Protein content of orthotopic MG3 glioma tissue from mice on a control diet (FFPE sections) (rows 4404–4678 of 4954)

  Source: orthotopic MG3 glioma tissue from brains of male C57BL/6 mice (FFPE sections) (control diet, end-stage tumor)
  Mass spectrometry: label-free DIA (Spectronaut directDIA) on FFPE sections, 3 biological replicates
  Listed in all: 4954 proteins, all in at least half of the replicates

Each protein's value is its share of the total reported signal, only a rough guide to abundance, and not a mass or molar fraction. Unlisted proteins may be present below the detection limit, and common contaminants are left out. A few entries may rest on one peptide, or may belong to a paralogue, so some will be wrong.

  Gins3 DNA replication complex GINS protein PSF3; 12 ppm
  Enpp6 Glycerophosphocholine cholinephosphodiesterase ENPP6; 12 ppm, detected in 2 of 3
  Sh3gl3 Endophilin-A3; 12 ppm
  Serpinf2 Alpha-2-antiplasmin; 12 ppm
  Rapgef4 Rap guanine nucleotide exchange factor 4; 12 ppm
  F8a1 40-kDa huntingtin-associated protein; 12 ppm
  Pip4p2 Type 2 phosphatidylinositol 4,5-bisphosphate 4-phosphatase; 12 ppm
  Gstt2 Glutathione S-transferase theta-2; 12 ppm, detected in 2 of 3
  Rnf214 RING finger protein 214; 12 ppm
  Fmnl1 Formin-like protein 1; 12 ppm
  Chrac1 Chromatin accessibility complex protein 1; 12 ppm
  Zwint Outer kinetochore KNL1 complex subunit ZWINT; 12 ppm, detected in 2 of 3
  Larp4b La-related protein 4B; 11 ppm
  Ranbp10 Ran-binding protein 10; 11 ppm
  Lpp Lipoma-preferred partner homolog; 11 ppm
  Tuba1c Tubulin alpha-1C chain; 11 ppm, detected in 2 of 3
  Marchf5 E3 ubiquitin-protein ligase MARCHF5; 11 ppm, detected in 2 of 3
  Pdp1 [Pyruvate dehydrogenase [acetyl-transferring]]-phosphatase 1, mitochondrial; 11 ppm, detected in 2 of 3
  Gldc Glycine dehydrogenase (decarboxylating), mitochondrial; 11 ppm, detected in 2 of 3
  Vps25 Vacuolar protein-sorting-associated protein 25; 11 ppm
  Cstf2t Cleavage stimulation factor subunit 2 tau variant; 11 ppm
  Ppp1r12c Protein phosphatase 1 regulatory subunit 12C; 11 ppm
  Fbxw8 F-box/WD repeat-containing protein 8; 11 ppm
  Cstf1 Cleavage stimulation factor subunit 1; 11 ppm, detected in 2 of 3
  Wdr33 pre-mRNA 3' end processing protein WDR33; 11 ppm
  Snx30 Sorting nexin-30; 11 ppm
  Dock10 Dedicator of cytokinesis protein 10; 11 ppm
  Tbc1d8b TBC1 domain family member 8B; 11 ppm
  Hao1 2-Hydroxyacid oxidase 1; 11 ppm
  Med23 Mediator of RNA polymerase II transcription subunit 23; 11 ppm
  Slc27a2 Long-chain fatty acid transport protein 2; 11 ppm, detected in 2 of 3
  Rrm1 Ribonucleoside-diphosphate reductase large subunit; 11 ppm
  Dmac2l ATP synthase subunit s, mitochondrial; 11 ppm, detected in 2 of 3
  Itih4 Inter alpha-trypsin inhibitor, heavy chain 4; 11 ppm
  Itgax Integrin alpha-X; 11 ppm
  Ptges2 Prostaglandin E synthase 2; 11 ppm
  Pald1 Paladin; 11 ppm
  Ppox Protoporphyrinogen oxidase; 11 ppm
  Ttc9 Tetratricopeptide repeat protein 9A; 11 ppm, detected in 2 of 3
  Rimbp2 RIMS-binding protein 2; 11 ppm
  Zfyve27 Protrudin; 11 ppm
  Thsd7a Thrombospondin type-1 domain-containing protein 7A; 11 ppm
  Il1rapl1 Interleukin-1 receptor accessory protein-like 1; 11 ppm
  Hacl1 2-hydroxyacyl-CoA lyase 1; 11 ppm, detected in 2 of 3
  Nol7 U3 small nucleolar RNA-associated protein NOL7; 11 ppm
  Rcan1 Calcipressin-1; 11 ppm, detected in 2 of 3
  Yy1 Transcriptional repressor protein YY1; 11 ppm, detected in 2 of 3
  Terf2ip Telomeric repeat-binding factor 2-interacting protein 1; 11 ppm
  Fndc3b Fibronectin type III domain-containing protein 3B; 11 ppm
  Frrs1l DOMON domain-containing protein FRRS1L; 11 ppm, detected in 2 of 3
  Tmem41b Transmembrane protein 41B; 11 ppm
  Acsm5 Acyl-coenzyme A synthetase ACSM5, mitochondrial; 11 ppm, detected in 2 of 3
  Plxnb3 Plexin-B3; 11 ppm
  Ppfia2 Liprin-alpha-2; 11 ppm
  Grm3 Metabotropic glutamate receptor 3; 11 ppm
  Lemd3 Inner nuclear membrane protein Man1; 11 ppm
  Eif4e2 Eukaryotic translation initiation factor 4E type 2; 11 ppm
  Plac8 Placenta-specific gene 8 protein; 11 ppm, detected in 2 of 3
  Epha4 Ephrin type-A receptor 4; 11 ppm, detected in 2 of 3
  P01636 Ig kappa chain V-V region MOPC 149; 11 ppm, detected in 2 of 3
  Megf9 Multiple epidermal growth factor-like domains protein 9; 11 ppm, detected in 2 of 3
  Dnajc5 DnaJ homolog subfamily C member 5; 11 ppm, detected in 2 of 3
  Becn1 Beclin-1; 11 ppm
  Ftcd Formimidoyltransferase-cyclodeaminase; 11 ppm, detected in 2 of 3
  Nelfe Negative elongation factor E; 11 ppm, detected in 2 of 3
  Robo2 Roundabout homolog 2; 11 ppm, detected in 2 of 3
  Aktip AKT-interacting protein; 11 ppm, detected in 2 of 3
  Tspan2 Tetraspanin-2; 11 ppm, detected in 2 of 3
  Pm20d1 N-fatty-acyl-amino acid synthase/hydrolase PM20D1; 11 ppm, detected in 2 of 3
  Ca4 Carbonic anhydrase 4; 11 ppm
  Cetn2 Centrin-2; 10 ppm
  Egfr Epidermal growth factor receptor; 10 ppm, detected in 2 of 3
  Dip2a Disco-interacting protein 2 homolog A; 10 ppm
  Tfcp2 Alpha-globin transcription factor CP2; 10 ppm
  Gab1 GRB2-associated-binding protein 1; 10 ppm
  Plcb3 1-phosphatidylinositol 4,5-bisphosphate phosphodiesterase beta-3; 10 ppm
  Mrps5 Small ribosomal subunit protein uS5m; 10 ppm
  Usb1 U6 snRNA phosphodiesterase 1; 10 ppm, detected in 2 of 3
  Ddhd1 Phospholipase DDHD1; 10 ppm, detected in 2 of 3
  Mrpl53 Large ribosomal subunit protein mL53; 10 ppm, detected in 2 of 3
  Cyp2d11 Cytochrome P450 2D11; 10 ppm, detected in 2 of 3
  Zfyve1 Zinc finger FYVE domain-containing protein 1; 10 ppm, detected in 2 of 3
  Mical3 [F-actin]-monooxygenase MICAL3; 10 ppm
  Lcn2 Neutrophil gelatinase-associated lipocalin; 10 ppm, detected in 2 of 3
  Fndc3a Fibronectin type-III domain-containing protein 3A; 10 ppm
  Nrbp2 Nuclear receptor-binding protein 2; 10 ppm
  Atg2b Autophagy-related protein 2 homolog B; 10 ppm
  Ociad2 OCIA domain-containing protein 2; 10 ppm
  Cldn11 Claudin-11; 10 ppm, detected in 2 of 3
  Unc119b Protein unc-119 homolog B; 10 ppm
  Clstn1 Calsyntenin-1; 10 ppm
  Suz12 Polycomb protein Suz12; 10 ppm
  Ifih1 Interferon-induced helicase C domain-containing protein 1; 10 ppm, detected in 2 of 3
  Pxmp2 Peroxisomal membrane protein 2; 10 ppm, detected in 2 of 3
  Rrm2 Ribonucleoside-diphosphate reductase subunit M2; 10 ppm
  Tbrg4 FAST kinase domain-containing protein 4; 10 ppm
  Dmap1 DNA methyltransferase 1-associated protein 1; 10 ppm
  Bag1 BAG family molecular chaperone regulator 1; 10 ppm
  Braf/Raf1 Serine/threonine-protein kinase B-raf; 10 ppm, detected in 2 of 3
  Slain2 SLAIN motif-containing protein 2; 10 ppm, detected in 2 of 3
  Mt2 Metallothionein-2; 10 ppm
  Glipr2 Golgi-associated plant pathogenesis-related protein 1; 10 ppm
  Mindy2 Ubiquitin carboxyl-terminal hydrolase MINDY-2; 10 ppm
  Slc1a1 Excitatory amino acid transporter 3; 10 ppm
  Ppcs Phosphopantothenate--cysteine ligase; 10 ppm
  Tinagl1 Tubulointerstitial nephritis antigen-like; 10 ppm
  Gtf3c1 General transcription factor 3C polypeptide 1; 10 ppm
  Ahsa2 Activator of 90 kDa heat shock protein ATPase homolog 2; 10 ppm
  Rab3ip Rab-3A-interacting protein; 10 ppm
  Dera Deoxyribose-phosphate aldolase; 10 ppm
  Ndel1 Nuclear distribution protein nudE-like 1; 10 ppm, detected in 2 of 3
  Wdr44 WD repeat-containing protein 44; 10 ppm, detected in 2 of 3
  Acss2 Acetyl-coenzyme A synthetase, cytoplasmic; 10 ppm, detected in 2 of 3
  Prpf38b Pre-mRNA-splicing factor 38B; 9.9 ppm
  Limd2 LIM domain-containing protein 2; 9.9 ppm, detected in 2 of 3
  Ftsj3 pre-rRNA 2'-O-ribose RNA methyltransferase FTSJ3; 9.9 ppm
  Supv3l1 ATP-dependent RNA helicase SUPV3L1, mitochondrial; 9.9 ppm, detected in 2 of 3
  Dock2 Dedicator of cytokinesis protein 2; 9.9 ppm, detected in 2 of 3
  Ccdc25 Coiled-coil domain-containing protein 25; 9.9 ppm, detected in 2 of 3
  Sphk2 Sphingosine kinase 2; 9.9 ppm
  Dnajc24 DnaJ homolog subfamily C member 24; 9.9 ppm
  Rab34 Ras-related protein Rab-34; 9.8 ppm
  C2cd4c C2 calcium-dependent domain-containing protein 4C; 9.8 ppm
  Col20a1 Collagen alpha-1(XX) chain; 9.8 ppm
  Znf830 Zinc finger protein 830; 9.8 ppm, detected in 2 of 3
  Vwf von Willebrand factor; 9.7 ppm, detected in 2 of 3
  Lpcat4 Lysophospholipid acyltransferase LPCAT4; 9.7 ppm, detected in 2 of 3
  Adgrg1 Adhesion G-protein coupled receptor G1; 9.7 ppm
  Scrn2 Secernin-2; 9.7 ppm
  Cmtm6 CKLF-like MARVEL transmembrane domain-containing protein 6; 9.7 ppm, detected in 2 of 3
  Frmd4a FERM domain-containing protein 4A; 9.7 ppm
  Mb21d2 Nucleotidyltransferase MB21D2; 9.7 ppm
  Dnaja4 DnaJ homolog subfamily A member 4; 9.7 ppm, detected in 2 of 3
  Nqo1 NAD(P)H dehydrogenase [quinone] 1; 9.6 ppm, detected in 2 of 3
  Dpp9 Dipeptidyl peptidase 9; 9.6 ppm
  Dph5 Diphthine methyl ester synthase; 9.6 ppm
  Aldh3b2/Aldh3b3/Aldh3b1 Aldehyde dehydrogenase family 3 member B2; 9.5 ppm, detected in 2 of 3
  Qprt Nicotinate-nucleotide pyrophosphorylase [carboxylating]; 9.5 ppm, detected in 2 of 3
  Chaf1b Chromatin assembly factor 1 subunit B; 9.5 ppm
  Gnl2 Nucleolar GTP-binding protein 2; 9.5 ppm
  Nup107 Nuclear pore complex protein Nup107; 9.5 ppm
  Rtkn Rhotekin; 9.5 ppm
  Mark1 Serine/threonine-protein kinase MARK1; 9.5 ppm
  Tagap1/Cep43 T-cell activation GTPase-activating protein 1; 9.4 ppm
  Isyna1 Inositol-3-phosphate synthase 1; 9.4 ppm
  Osbpl1a Oxysterol-binding protein-related protein 1; 9.4 ppm
  Pycard Apoptosis-associated speck-like protein containing a CARD; 9.4 ppm
  Phactr4 Phosphatase and actin regulator 4; 9.3 ppm
  Ogfod1 Prolyl 3-hydroxylase OGFOD1; 9.3 ppm
  Slc4a8 Electroneutral sodium bicarbonate exchanger 1; 9.3 ppm
  Mlycd Malonyl-CoA decarboxylase, mitochondrial; 9.3 ppm
  Dgke Diacylglycerol kinase epsilon; 9.3 ppm, detected in 2 of 3
  Cc2d1a Coiled-coil and C2 domain-containing protein 1A; 9.3 ppm
  Vps33b Vacuolar protein sorting-associated protein 33B; 9.3 ppm
  Reps2 RalBP1-associated Eps domain-containing protein 2; 9.1 ppm
  Ermn Ermin; 9.1 ppm, detected in 2 of 3
  Sms Spermine synthase; 9.1 ppm
  C8g Complement component C8 gamma chain; 9.1 ppm, detected in 2 of 3
  Dnaaf5 Dynein axonemal assembly factor 5; 9 ppm
  Ppp1r11 E3 ubiquitin-protein ligase PPP1R11; 9 ppm, detected in 2 of 3
  Psmg1 Proteasome assembly chaperone 1; 9 ppm
  Tenm3 Teneurin-3; 9 ppm
  Fkbp1b Peptidyl-prolyl cis-trans isomerase FKBP1B; 9 ppm, detected in 2 of 3
  Sorcs3 VPS10 domain-containing receptor SorCS3; 9 ppm
  Bace1 Beta-secretase 1; 9 ppm, detected in 2 of 3
  Afg2a ATPase family gene 2 protein homolog A; 9 ppm
  Nos1 Nitric oxide synthase 1; 8.9 ppm, detected in 2 of 3
  Plppr3 Phospholipid phosphatase-related protein type 3; 8.9 ppm, detected in 2 of 3
  Mpp3 MAGUK p55 subfamily member 3; 8.9 ppm, detected in 2 of 3
  Rnf11 RING finger protein 11; 8.9 ppm, detected in 2 of 3
  Ugt2a3 UDP-glucuronosyltransferase 2A3; 8.9 ppm
  Nqo2 Ribosyldihydronicotinamide dehydrogenase [quinone]; 8.9 ppm, detected in 2 of 3
  Slc39a6 Zinc transporter ZIP6; 8.9 ppm
  Ctcf Transcriptional repressor CTCF; 8.8 ppm
  Rab24 Ras-related protein Rab-24; 8.8 ppm, detected in 2 of 3
  Ncbp3 Nuclear cap-binding protein subunit 3; 8.8 ppm
  Ptpn14 Tyrosine-protein phosphatase non-receptor type 14; 8.8 ppm
  Rbfox3 RNA binding protein fox-1 homolog 3; 8.8 ppm, detected in 2 of 3
  Scin Scinderin; 8.7 ppm
  Dagla Diacylglycerol lipase-alpha; 8.7 ppm
  Wdfy3 WD repeat and FYVE domain-containing protein 3; 8.7 ppm
  Iqcb1 IQ calmodulin-binding motif-containing protein 1; 8.6 ppm
  Prkar1b cAMP-dependent protein kinase type I-beta regulatory subunit; 8.6 ppm
  Tex2 Testis-expressed protein 2; 8.6 ppm, detected in 2 of 3
  Cwc27 Spliceosome-associated protein CWC27 homolog; 8.6 ppm
  Arfgef3 Brefeldin A-inhibited guanine nucleotide-exchange protein 3; 8.5 ppm
  Phf11 PHD finger protein 11; 8.5 ppm, detected in 2 of 3
  Abl2 Tyrosine-protein kinase ABL2; 8.5 ppm, detected in 2 of 3
  Ltbp4 Latent-transforming growth factor beta-binding protein 4; 8.5 ppm
  Rmc1 Regulator of MON1-CCZ1 complex; 8.5 ppm
  Aplp1 Amyloid beta precursor like protein 1; 8.5 ppm
  Srpk1 SRSF protein kinase 1; 8.4 ppm
  Sema7a Semaphorin-7A; 8.4 ppm
  Gckr Glucokinase regulatory protein; 8.4 ppm, detected in 2 of 3
  Rdh16 Retinol dehydrogenase 16; 8.3 ppm, detected in 2 of 3
  Gypc Glycophorin-C; 8.3 ppm, detected in 2 of 3
  Prr7 Proline-rich protein 7; 8.3 ppm
  Thyn1 Thymocyte nuclear protein 1; 8.3 ppm
  Armt1 Damage-control phosphatase ARMT1; 8.3 ppm
  Hsbp1 Heat shock factor-binding protein 1; 8.3 ppm
  Traf2 TNF receptor-associated factor 2; 8.3 ppm
  Ltf Lactotransferrin; 8.2 ppm
  Trim33 E3 ubiquitin-protein ligase TRIM33; 8.2 ppm
  Xpo6 Exportin-6; 8.2 ppm
  Zyg11b Protein zyg-11 homolog B; 8.2 ppm
  Atg16l1 Autophagy-related protein 16-1; 8.2 ppm, detected in 2 of 3
  Ube2e2 Ubiquitin-conjugating enzyme E2 E2; 8.1 ppm
  Phka1 Phosphorylase b kinase regulatory subunit alpha, skeletal muscle isoform; 8.1 ppm
  Surf1 Surfeit locus protein 1; 8.1 ppm, detected in 2 of 3
  Vamp4 Vesicle-associated membrane protein 4; 8.1 ppm
  Serping1 Plasma protease C1 inhibitor; 8.1 ppm, detected in 2 of 3
  Exoc6b Exocyst complex component 6B; 8.1 ppm, detected in 2 of 3
  Mea1 Male-enhanced antigen 1; 8.1 ppm
  Vps16 Vacuolar protein sorting-associated protein 16 homolog; 8 ppm, detected in 2 of 3
  Sfxn2 Sideroflexin-2; 8 ppm, detected in 2 of 3
  Mtx2 Metaxin-2; 8 ppm
  Tspan7 Tetraspanin-7; 8 ppm, detected in 2 of 3
  Dhx58 ATP-dependent RNA helicase DHX58; 8 ppm, detected in 2 of 3
  Gcat 2-amino-3-ketobutyrate coenzyme A ligase, mitochondrial; 7.9 ppm
  Slc7a1 High affinity cationic amino acid transporter 1; 7.9 ppm, detected in 2 of 3
  Sugp1 SURP and G-patch domain-containing protein 1; 7.9 ppm, detected in 2 of 3
  Ubr3 E3 ubiquitin-protein ligase UBR3; 7.8 ppm, detected in 2 of 3
  Uqcr11 Cytochrome b-c1 complex subunit 10; 7.8 ppm, detected in 2 of 3
  Dym Dymeclin; 7.8 ppm
  Syt2 Synaptotagmin-2; 7.8 ppm, detected in 2 of 3
  Gcsh Glycine cleavage system H protein, mitochondrial; 7.7 ppm, detected in 2 of 3
  Myo1d Unconventional myosin-Id; 7.7 ppm, detected in 2 of 3
  Gpc4/Gpc6 Glypican-4; 7.7 ppm
  Casp12 Caspase-12; 7.7 ppm, detected in 2 of 3
  Kcnq2 Potassium voltage-gated channel subfamily KQT member 2; 7.7 ppm, detected in 2 of 3
  Magi1 Membrane-associated guanylate kinase, WW and PDZ domain-containing protein 1; 7.7 ppm
  Ppif Peptidyl-prolyl cis-trans isomerase F, mitochondrial; 7.6 ppm, detected in 2 of 3
  Caskin2 Caskin-2; 7.6 ppm, detected in 2 of 3
  Lama1 Laminin subunit alpha-1; 7.6 ppm, detected in 2 of 3
  Gne Bifunctional UDP-N-acetylglucosamine 2-epimerase/N-acetylmannosamine kinase; 7.6 ppm, detected in 2 of 3
  Crybb1 Beta-crystallin B1; 7.5 ppm, detected in 2 of 3
  Slc20a2 Sodium-dependent phosphate transporter 2; 7.5 ppm
  Pbxip1 Pre-B-cell leukemia transcription factor-interacting protein 1; 7.5 ppm
  Ephb2 Ephrin type-B receptor 2; 7.5 ppm
  Esrra/Esrrb Steroid hormone receptor ERR1; 7.5 ppm
  Txndc15 Thioredoxin domain-containing protein 15; 7.5 ppm, detected in 2 of 3
  Dcun1d3 DCN1-like protein 3; 7.5 ppm
  Trim47 E3 ubiquitin-protein ligase TRIM47; 7.5 ppm, detected in 2 of 3
  Camsap2 Calmodulin-regulated spectrin-associated protein 2; 7.5 ppm
  Btbd8 BTB/POZ domain-containing protein 8; 7.5 ppm, detected in 2 of 3
  Parg Poly(ADP-ribose) glycohydrolase; 7.5 ppm, detected in 2 of 3
  Grwd1 Glutamate-rich WD repeat-containing protein 1; 7.5 ppm
  Ing1 Inhibitor of growth protein 1; 7.5 ppm
  Tubgcp2 Gamma-tubulin complex component 2; 7.4 ppm
  Syt5 Synaptotagmin-5; 7.4 ppm, detected in 2 of 3
  Lpxn Leupaxin; 7.4 ppm, detected in 2 of 3
  Syt17 Synaptotagmin-17; 7.4 ppm
  Gys2 Glycogen [starch] synthase, liver; 7.4 ppm
  Tbl3 Transducin beta-like protein 3; 7.4 ppm
  Fam91a1 Protein FAM91A1; 7.4 ppm
  Mup3 Major urinary protein 3; 7.4 ppm, detected in 2 of 3
  Lrrc58 Leucine-rich repeat-containing protein 58; 7.4 ppm, detected in 2 of 3
  Grid1 Glutamate receptor ionotropic, delta-1; 7.4 ppm
  Ier3ip1 Immediate early response 3-interacting protein 1; 7.4 ppm, detected in 2 of 3
  Cfap36 Cilia- and flagella-associated protein 36; 7.4 ppm, detected in 2 of 3
  Iqsec3 IQ motif and SEC7 domain-containing protein 3; 7.3 ppm, detected in 2 of 3
  Limd1 LIM domain-containing protein 1; 7.3 ppm
  Phaf1 Phagosome assembly factor 1; 7.3 ppm, detected in 2 of 3
  Rgs3 Regulator of G-protein signaling 3; 7.2 ppm
  Trpv2 Transient receptor potential cation channel subfamily V member 2; 7.2 ppm, detected in 2 of 3
  Fam169a Soluble lamin-associated protein of 75 kDa; 7.2 ppm, detected in 2 of 3
  Pacsin3 Protein kinase C and casein kinase II substrate protein 3; 7.2 ppm, detected in 2 of 3
  Cdk16 Cyclin-dependent kinase 16; 7.2 ppm, detected in 2 of 3
  Mrtfb Myocardin-related transcription factor B; 7.2 ppm, detected in 2 of 3
  Ugt3a2 UDP-glucuronosyltransferase 3A2; 7.2 ppm, detected in 2 of 3
  Chm Rab proteins geranylgeranyltransferase component A 1; 7.2 ppm, detected in 2 of 3
  Syt11 Synaptotagmin-11; 7.1 ppm, detected in 2 of 3
  Hdhd5 Haloacid dehalogenase-like hydrolase domain-containing 5; 7.1 ppm
  Myh11 Myosin-11; 7.1 ppm, detected in 2 of 3
  Med4 Mediator of RNA polymerase II transcription subunit 4; 7.1 ppm, detected in 2 of 3